**SPAC144.17c Putative 6-phosphofructo-2-kinase/fructose-2,6-bisphosphatase C144.17c, Schizosaccharomyces pombe [Q9UTK9]**

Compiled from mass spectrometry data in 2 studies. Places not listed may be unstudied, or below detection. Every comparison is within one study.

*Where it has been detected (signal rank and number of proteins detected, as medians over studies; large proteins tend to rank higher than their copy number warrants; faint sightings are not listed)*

* cultured cells  #1600 of 3600 (1 study)

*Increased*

* phosphate-free medium for 8 h vs before starvation [Schizosaccharomyces pombe whole-cell lysates]: 1.5×
* phosphate-free medium for 12 h vs before starvation [Schizosaccharomyces pombe whole-cell lysates]: 1.6×
* phosphate-free medium for 24 h vs before starvation [Schizosaccharomyces pombe whole-cell lysates]: 1.8×